CCER2 (Coiled-coil domain-containing glutamate-rich protein 2) in Homo sapiens [I3L3R5]

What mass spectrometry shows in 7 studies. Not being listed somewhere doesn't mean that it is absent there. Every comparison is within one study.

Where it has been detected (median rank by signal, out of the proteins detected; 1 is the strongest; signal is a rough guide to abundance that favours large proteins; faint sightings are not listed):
- Merkel cell carcinoma xenograft tumor (Homo sapiens with Mus musculus) | rank 71 of 11000 (1 study)
- PeTa cells | rank 86 of 3700 (1 study)
- WaGa cells (Homo sapiens with Merkel cell polyomavirus) | rank 120 of 4200 (1 study)
- MKL-1 cells (Homo sapiens with Merkel cell polyomavirus) | rank 150 of 3900 (1 study)
- COR-L24 cells | rank 2400 of 8500 (1 study)

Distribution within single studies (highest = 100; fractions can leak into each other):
- COR-L24 cells 100

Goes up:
- day 7 of neuronal induction vs undifferentiated iPSCs [human iPSC-derived cells carrying doxycycline-inducible NGN2, cultured feeder-free]: quantified only in Day 7 neurons (n=3)
- day 14 of neuronal induction vs undifferentiated iPSCs [human iPSC-derived cells carrying doxycycline-inducible NGN2, cultured feeder-free]: quantified only in Day 14 neurons (n=3)
- day 15 of differentiation vs day 0, wild type [human LUHMES cells differentiated towards neurons in culture]: quantified only in WT day 15 (n=3)
- TA shRNA knockdown vs no knockdown, both with doxycycline for 9 days [human WaGa Merkel cell carcinoma cells]: 1.9-fold (n=3)

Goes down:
- subarachnoid hemorrhage vs control [cerebrospinal fluid from human patients]: 1.7-fold (n=4)